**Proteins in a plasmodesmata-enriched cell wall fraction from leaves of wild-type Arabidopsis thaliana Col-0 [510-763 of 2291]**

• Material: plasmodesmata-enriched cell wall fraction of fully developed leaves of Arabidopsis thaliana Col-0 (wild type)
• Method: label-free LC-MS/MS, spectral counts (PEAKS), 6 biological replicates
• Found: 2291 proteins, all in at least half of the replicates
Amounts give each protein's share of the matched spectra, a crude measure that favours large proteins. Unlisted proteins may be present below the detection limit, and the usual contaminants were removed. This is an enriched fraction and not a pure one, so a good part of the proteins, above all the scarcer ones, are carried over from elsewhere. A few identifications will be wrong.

• L-ascorbate peroxidase 3 (APX3) | 0.052%
• Pathogenesis-related thaumatin superfamily protein (At5g40020) | 0.052%
• Expansin-A1 (EXPA1) | 0.052%
• DNA-directed RNA polymerase subunit alpha (rpoA) | 0.052%
• Peroxidase 3 (PER3) | 0.052%
• Probable mitochondrial-processing peptidase subunit beta, mitochondrial (MPPbeta) | 0.052%
• Putative DEAD-box ATP-dependent RNA helicase 29 (RH29) | 0.052%
• ATP synthase subunit O, mitochondrial (At5g13450) | 0.052%
• Importin subunit alpha-2 (IMPA2) | 0.051%
• Large ribosomal subunit protein bL21c (RPL21) | 0.051%
• Glucose-1-phosphate adenylyltransferase large subunit 1, chloroplastic (ADG2) | 0.051%
• Probable NADH dehydrogenase [ubiquinone] 1 alpha subcomplex subunit 5, mitochondrial (At5g52840) | 0.051%
• Dihydrolipoyllysine-residue succinyltransferase component of 2-oxoglutarate dehydrogenase complex 1, mitochondrial (At5g55070) | 0.051%
• Probable histone H2A.5 (At5g27670) | 0.051%
• Proteasome subunit beta type-2-B (PBD2) | 0.051%
• Alpha-glucan phosphorylase 1 (PHS1) | 0.051%
• Patellin-1 (PATL1) | 0.051%
• Hypersensitive-induced response protein 3 (HIR3) | 0.051%
• DEAD-box ATP-dependent RNA helicase 5 (RH5) | 0.051%
• Proteasome subunit beta type-5-A (PBE1) | 0.051%
• Sister chromatid cohesion protein PDS5 homolog C (PDS5C) | 0.051%
• Large ribosomal subunit protein eL27x (RPL27C) | 0.051%
• Large ribosomal subunit protein bL12cz (RPL12A) | 0.05%
• DNA-directed RNA polymerase subunit beta' (rpoC1) | 0.05%
• Large ribosomal subunit protein eL19z (RPL19B) | 0.05%
• Ribosome production factor 2 homolog (At3g23620) | 0.05%
• Aspartate aminotransferase, chloroplastic (ASP5) | 0.05%
• Nuclear transport factor 2 (NTF2) | 0.05%
• 14-3-3-like protein G-BOX factor 14 lambda (GRF6) | 0.05%
• Malate dehydrogenase 1, mitochondrial (At1g53240) | 0.05%
• NADH dehydrogenase [ubiquinone] 1 alpha subcomplex subunit 13-B (At2g33220) | 0.05%
• Small ribosomal subunit protein eS7z (RPS7A) | 0.05%
• Protein HIGH CHLOROPHYLL FLUORESCENCE PHENOTYPE 244, chloroplastic (HCF244) | 0.05%
• Fructose-bisphosphate aldolase 3, chloroplastic (FBA3) | 0.05%
• GDSL esterase/lipase At2g03980 (At2g03980) | 0.05%
• Nascent polypeptide-associated complex subunit beta (At1g73230) | 0.05%
• Monodehydroascorbate reductase 1, peroxisomal (MDAR1) | 0.05%
• Proteasome subunit alpha type-3 (PAG1) | 0.049%
• Alpha-mannosidase At3g26720 (At3g26720) | 0.049%
• Small ribosomal subunit protein bS20c (RPS20) | 0.049%
• O-Glycosyl hydrolases family 17 protein (At5g55180) | 0.049%
• Large ribosomal subunit protein uL13z (RPL13AA) | 0.049%
• Proteasome subunit alpha type-1-A (PAF1) | 0.049%
• Cyclase-like protein 1 (CYCLASE1) | 0.049%
• Hypersensitive-induced response protein 2 (HIR2) | 0.049%
• Cytochrome b-c1 complex subunit 7-1, mitochondrial (QCR7-1) | 0.049%
• Small ribosomal subunit protein uS17z (RPS11A) | 0.049%
• Small ribosomal subunit protein eS27z (RPS27A/RPS27B) | 0.049%
• Coproporphyrinogen-III oxidase 1, chloroplastic (CPX1) | 0.048%
• Small ribosomal subunit protein uS9c (RPS9) | 0.048%
• Nucleolar GTP-binding protein 1 (At1g50920) | 0.048%
• chlorophyll A/B binding protein 3 (AT1G29910.1) | 0.048%
• Hypersensitive-induced response protein 4 (HIR4) | 0.048%
• Argininosuccinate synthase, chloroplastic (At4g24830) | 0.048%
• Cystathionine gamma-synthase 1, chloroplastic (CGS1) | 0.048%
• Elongation factor G, chloroplastic (CPEFG) | 0.048%
• Large ribosomal subunit protein uL13y (RPL13AB) | 0.048%
• Proteasome subunit alpha type-7-B (PAD2) | 0.048%
• Nascent polypeptide-associated complex subunit alpha-like protein 4 (At4g10480) | 0.047%
• YTH domain-containing protein ECT2 (ECT2) | 0.047%
• NADH dehydrogenase [ubiquinone] 1 alpha subcomplex subunit 9, mitochondrial (At2g20360) | 0.047%
• Probable phosphoglucomutase, cytoplasmic 2 (At1g70730) | 0.047%
• Nucleoid-associated protein At2g24020, chloroplastic (STIC2) | 0.047%
• Serine carboxypeptidase-like 51 (SCPL51) | 0.047%
• Rhodanese-like domain-containing protein 9, chloroplastic (STR9) | 0.047%
• Protein REDUCED CHLOROPLAST COVERAGE 3 (REC3) | 0.046%
• Peptidase M20/M25/M40 family protein (AT4G38220) | 0.046%
• Mitochondrial carnitine/acylcarnitine carrier-like protein (BOU) | 0.046%
• Chitinase family protein (At4g01700) | 0.046%
• Phosphoenolpyruvate carboxylase 2 (PPC2) | 0.046%
• Malate dehydrogenase [NADP], chloroplastic (At5g58330) | 0.046%
• Probable plastid-lipid-associated protein 8, chloroplastic (PAP8) | 0.046%
• Alpha carbonic anhydrase 2 (ACA2) | 0.046%
• Small ribosomal subunit protein eS26y (RPS26A) | 0.046%
• Pre-mRNA-processing factor 19 homolog 1 (PRP19A) | 0.045%
• Large ribosomal subunit protein bL19cy (At5g47190) | 0.045%
• Alpha-amylase 3, chloroplastic (AMY3) | 0.045%
• Bifunctional purple acid phosphatase 26 (PAP26) | 0.045%
• Serine carboxypeptidase-like 27 (SCPL27) | 0.045%
• Histone deacetylase HDT2 (HDT2) | 0.045%
• Subtilisin-like protease SBT1.3 (SBT1.3) | 0.045%
• Prohibitin-4, mitochondrial (PHB4) | 0.045%
• unknown protein (At3g50370) | 0.045%
• Large ribosomal subunit protein uL11x (RPL12C) | 0.045%
• Fructose-1,6-bisphosphatase, cytosolic (CYFBP) | 0.044%
• Ribosomal protein L1p/L10e family (At3g58660) | 0.044%
• Xyloglucan endotransglucosylase/hydrolase protein 24 (XTH24) | 0.044%
• Protein TIC 62, chloroplastic (TIC62) | 0.044%
• Endoplasmin homolog (HSP90-7) | 0.044%
• Cell division protein FtsZ homolog 2-1, chloroplastic (FTSZ2-1) | 0.044%
• Polyadenylate-binding protein 2 (PAB2) | 0.044%
• Expansin-A8 (EXPA8) | 0.044%
• Multicopper oxidase LPR2 (LPR2) | 0.044%
• Cysteine synthase, chloroplastic/chromoplastic (OASB) | 0.044%
• Nucleoside diphosphate kinase II, chloroplastic (NDPK2) | 0.044%
• Alpha-L-arabinofuranosidase 1 (ASD1) | 0.044%
• Protein PLASTID TRANSCRIPTIONALLY ACTIVE 10 (PTAC10) | 0.044%
• Probable plastid-lipid-associated protein 3, chloroplastic (PAP3) | 0.043%
• Protein pleiotropic regulatory locus 1 (PRL1) | 0.043%
• NAD(P)H-quinone oxidoreductase subunit N, chloroplastic (ndhN) | 0.043%
• Pyruvate dehydrogenase E1 component subunit alpha-3, chloroplastic (PDH-E1 ALPHA) | 0.043%
• DNA topoisomerase 1 alpha (TOP1A) | 0.043%
• Probable beta-D-xylosidase 7 (BXL7) | 0.043%
• RGG repeats nuclear RNA binding protein B (RGGB) | 0.043%
• Protein CURVATURE THYLAKOID 1A, chloroplastic (CURT1A) | 0.043%
• Cysteine proteinase RD21A (RD21A) | 0.043%
• rubredoxin family protein (AT5G17170.1) | 0.043%
• Heavy metal transport/detoxification superfamily protein (At5g14910) | 0.043%
• Protein CHROMATIN REMODELING 4 (CHR4) | 0.043%
• Glucose-methanol-choline (GMC) oxidoreductase family protein (At1g12570) | 0.042%
• RNA-binding (RRM/RBD/RNP motifs) family protein (At5g04600) | 0.042%
• Large ribosomal subunit protein P1w (RPP1A) | 0.042%
• Polyadenylate-binding protein 4 (PAB4) | 0.042%
• Lysine--tRNA ligase, cytoplasmic (At3g11710) | 0.042%
• Thioesterase superfamily protein (At5g10160) | 0.042%
• Small ribosomal subunit protein uS2c (rps2) | 0.042%
• Probable pectinesterase/pectinesterase inhibitor 32 (PME32) | 0.042%
• Small ribosomal subunit protein eS19z (RPS19A) | 0.042%
• Protein CHUP1, chloroplastic (CHUP1) | 0.042%
• Large ribosomal subunit protein uL30x (RPL7C) | 0.042%
• Serine carboxypeptidase-like 42 (SCPL42) | 0.042%
• SNW/SKI-interacting protein (SKIP) | 0.042%
• Probable calcium-binding protein CML27 (CML27) | 0.042%
• Replication factor C subunit 1 (RFC1) | 0.041%
• Photosynthetic NDH subunit of subcomplex B 2, chloroplastic (PNSB2) | 0.041%
• Large ribosomal subunit protein eL34y (RPL34B) | 0.041%
• Protein RISC-INTERACTING CLEARING 3'-5' EXORIBONUCLEASE 2 (RICE2) | 0.041%
• Glycerophosphodiester phosphodiesterase GDPDL3 (GDPDL3) | 0.041%
• DEAD-box ATP-dependent RNA helicase 35 (RH35) | 0.041%
• Dihydrolipoyllysine-residue acetyltransferase component 2 of pyruvate dehydrogenase complex, mitochondrial (At3g13930) | 0.041%
• Protein EARLY STARVATION 1, chloroplastic (ESV1) | 0.041%
• Adenylate kinase 4 (ADK1) | 0.041%
• Glyceraldehyde-3-phosphate dehydrogenase GAPA2, chloroplastic (GAPA2) | 0.041%
• Plasma membrane-associated cation-binding protein 1 (PCAP1) | 0.041%
• acclimation of photosynthesis to environment (At5g38660) | 0.041%
• Aquaporin PIP2-1 (PIP2-1) | 0.041%
• L-ascorbate oxidase (AAO) | 0.041%
• Pathogenesis-related thaumatin superfamily protein (At2g28790) | 0.041%
• Aldehyde dehydrogenase family 2 member B4, mitochondrial (ALDH2B4) | 0.041%
• Coatomer subunit epsilon-1 (At1g30630) | 0.041%
• 14-3-3-like protein GF14 mu (GRF9) | 0.041%
• Probable histone H2A.4 (At5g02560) | 0.041%
• Triosephosphate isomerase, cytosolic (CTIMC) | 0.041%
• Leucine-rich repeat extensin-like protein 5 (LRX5) | 0.04%
• Sister chromatid cohesion protein PDS5 homolog E (PDS5E) | 0.04%
• Glycine-rich RNA-binding protein RZ1A (RZ1A) | 0.04%
• Beta-D-xylosidase 1 (BXL1) | 0.04%
• NAD(P)H-quinone oxidoreductase subunit H, chloroplastic (ndhH) | 0.04%
• Molecular chaperone Hsp40/DnaJ family protein (AT4G39960.1) | 0.04%
• Tubulin beta-5 chain (TUBB5) | 0.04%
• Endo-1,4-beta-xylanase 2 (XYN2) | 0.04%
• Protein SLOW WALKER 2 (SWA2) | 0.04%
• alpha/beta-Hydrolases superfamily protein (At1g52510) | 0.04%
• Rhodanese-like domain-containing protein 4, chloroplastic (STR4) | 0.04%
• Outer envelope pore protein 16-1, chloroplastic (OEP161) | 0.04%
• Magnesium-chelatase subunit ChlD, chloroplastic (CHLD) | 0.04%
• Delta-aminolevulinic acid dehydratase 1, chloroplastic (HEMB1) | 0.04%
• DNA polymerase V family (AT5G64420.1) | 0.04%
• Fasciclin-like arabinogalactan protein 1 (FLA1) | 0.039%
• Rubredoxin-like superfamily protein (At1g54500) | 0.039%
• NADH dehydrogenase [ubiquinone] iron-sulfur protein 3 (NAD9) | 0.039%
• Guanine nucleotide-binding protein-like NSN1 (NSN1) | 0.039%
• Late embryogenesis abundant (LEA) hydroxyproline-rich glycoprotein family (At4g01410) | 0.039%
• Nucleoside hydrolase 3 (NSH3) | 0.039%
• unknown protein (At3g23450) | 0.039%
• WD-40 repeat-containing protein MSI4 (MSI4) | 0.039%
• unknown protein (At2g33850) | 0.039%
• Mitochondrial outer membrane protein porin 2 (VDAC2) | 0.039%
• RNA-binding (RRM/RBD/RNP motifs) family protein (AT1G01080) | 0.039%
• Patellin-2 (PATL2) | 0.039%
• Probable pectinesterase/pectinesterase inhibitor 51 (PME51) | 0.039%
• Protein EXORDIUM (EXO) | 0.039%
• Transcription factor Pur-alpha 1 (PURA1) | 0.039%
• Protein HIGH CHLOROPHYLL FLUORESCENCE PHENOTYPE 173, chloroplastic (HCF173) | 0.039%
• Fumarate hydratase 1, mitochondrial (FUM1) | 0.039%
• Mitochondrial uncoupling protein 1 (PUMP1) | 0.039%
• NADP-dependent malic enzyme 2 (NADP-ME2) | 0.038%
• Signal recognition particle subunit SRP54, chloroplastic (FFC) | 0.038%
• Cytosolic isocitrate dehydrogenase [NADP] (CICDH) | 0.038%
• P-loop containing nucleoside triphosphate hydrolases superfamily protein (At1g06720) | 0.038%
• GDSL esterase/lipase At1g33811 (At1g33811) | 0.038%
• Coatomer subunit alpha-2 (At2g21390) | 0.038%
• Glutathione S-transferase U19 (GSTU19) | 0.038%
• Large ribosomal subunit protein eL18y (RPL18B) | 0.038%
• Calcium-dependent lipid-binding (CaLB domain) family protein (At4g34150) | 0.038%
• ATP-citrate synthase alpha chain protein 1 (ACLA-1) | 0.038%
• Nascent polypeptide-associated complex subunit alpha-like protein 1 (At3g12390) | 0.038%
• FUNCTIONS IN: molecular_function unknown (At5g57120) | 0.038%
• ATP-dependent Clp protease proteolytic subunit-related protein 3, chloroplastic (CLPR3) | 0.038%
• RNA-binding (RRM/RBD/RNP motifs) family protein (At2g21440) | 0.038%
• DEAD-box ATP-dependent RNA helicase 11 (RH11) | 0.038%
• Fructose-bisphosphate aldolase 6, cytosolic (FBA6) | 0.038%
• Cysteine synthase 1 (OASA1) | 0.038%
• Pyridoxal 5'-phosphate synthase subunit PDX1.3 (PDX13) | 0.038%
• THO complex subunit 4B (ALY2) | 0.038%
• DNA-directed RNA polymerase II subunit RPB1 (NRPB1) | 0.038%
• Large ribosomal subunit protein eL13x (RPL13D) | 0.037%
• Large ribosomal subunit protein eL20x (RPL18AC) | 0.037%
• PWWP domain-containing protein 1 (PDP1) | 0.037%
• Subtilisin-like protease SBT1.4 (SBT1.4) | 0.037%
• Small ribosomal subunit protein uS17c (RPS17) | 0.037%
• Protein REDUCED CHLOROPLAST COVERAGE 2 (REC2) | 0.037%
• Non-specific lipid-transfer protein 5 (LTP5) | 0.037%
• Probable ribose-5-phosphate isomerase 3, chloroplastic (RPI3) | 0.037%
• D-3-phosphoglycerate dehydrogenase 1, chloroplastic (PGDH1) | 0.037%
• Chlorophyll a-b binding protein CP29.3, chloroplastic (LHCB4.3) | 0.037%
• Heat shock 70 kDa protein 7, chloroplastic (HSP70-7) | 0.037%
• Eukaryotic translation initiation factor 3 subunit B (TIF3B1) | 0.037%
• Protein TIC 214 (TIC214) | 0.037%
• Mannan endo-1,4-beta-mannosidase 6 (MAN6) | 0.037%
• Peptidyl-prolyl cis-trans isomerase CYP20-3, chloroplastic (CYP20-3) | 0.037%
• UBP1-associated protein 2C (UBA2C) | 0.037%
• NADH dehydrogenase [ubiquinone] flavoprotein 1, mitochondrial (At5g08530) | 0.037%
• Proteasome subunit beta type-6 (PBA1) | 0.037%
• Small ribosomal subunit protein cS22 (PSRP2) | 0.037%
• L-ascorbate peroxidase 1, cytosolic (APX1) | 0.037%
• Methylthioalkylmalate synthase 1, chloroplastic (MAM1) | 0.037%
• Histone H3.3 (HTR4) | 0.037%
• Rhodanese-like domain-containing protein 14, chloroplastic (At4g27700) | 0.036%
• TRAF-like family protein (At3g17380) | 0.036%
• Alpha-N-acetylglucosaminidase (NAGLU) | 0.036%
• Proton pump-interactor 1 (PPI1) | 0.036%
• AP-3 complex subunit delta (DELTA-ADR) | 0.036%
• 14-3-3-like protein GF14 upsilon (GRF5) | 0.036%
• Heat shock 70 kDa protein 9, mitochondrial (HSP70-9) | 0.036%
• Splicing factor, CC1-like (At2g16940) | 0.036%
• Glyoxylate/succinic semialdehyde reductase 1 (GLYR1) | 0.036%
• DExH-box ATP-dependent RNA helicase DExH2 (NIH) | 0.036%
• Protein of Unknown Function (DUF239) (AT2G44210) | 0.036%
• TRICHOME BIREFRINGENCE-LIKE 38 (AT1G29050.1) | 0.036%
• Small ribosomal subunit protein bS16cy (RPS16-1) | 0.036%
• tRNA/rRNA methyltransferase (SpoU) family protein (At2g19870) | 0.036%
• elongation factor P (EF-P) family protein (At3g08740) | 0.035%
• Protein STRICTOSIDINE SYNTHASE-LIKE 12 (SSL12) | 0.035%
• Light-harvesting complex-like protein 3 isotype 1, chloroplastic (LIL3.1) | 0.035%
• Beta-galactosidase 4 (BGAL4) | 0.035%
• Glutathione S-transferase F8, chloroplastic (GSTF8) | 0.035%
• Fasciclin-like arabinogalactan protein 13 (FLA13) | 0.035%
• Chaperone protein dnaJ 3 (ATJ3) | 0.035%
• Polyadenylate-binding protein 8 (PAB8) | 0.035%
• Small ribosomal subunit protein uS15c (rps15) | 0.035%
• Thioredoxin M4, chloroplastic (At3g15360) | 0.035%
• Large ribosomal subunit protein eL21z/eL21y (RPL21A/RPL21E) | 0.035%
• Magnesium protoporphyrin IX methyltransferase, chloroplastic (CHLM) | 0.035%
• Photosystem I reaction center subunit VI-2, chloroplastic (PSAH2) | 0.035%
• Large ribosomal subunit protein P1z (RPP1B) | 0.035%
• RNA-binding (RRM/RBD/RNP motifs) family protein (AT5G55670) | 0.035%
• 26S proteasome regulatory subunit 6B homolog (RPT3) | 0.035%
• Photosynthetic NDH subunit of lumenal location 1, chloroplastic (PNSL1) | 0.034%
• Small ribosomal subunit protein RACK1z (RACK1A) | 0.034%
• Probable plastid-lipid-associated protein 4, chloroplastic (PAP4) | 0.034%
• ATP-dependent Clp protease proteolytic subunit 5, chloroplastic (CLPP5) | 0.034%
• Pyruvate dehydrogenase E1 component subunit alpha-2, mitochondrial (IAR4) | 0.034%
• Pectin acetylesterase 7 (PAE7) | 0.034%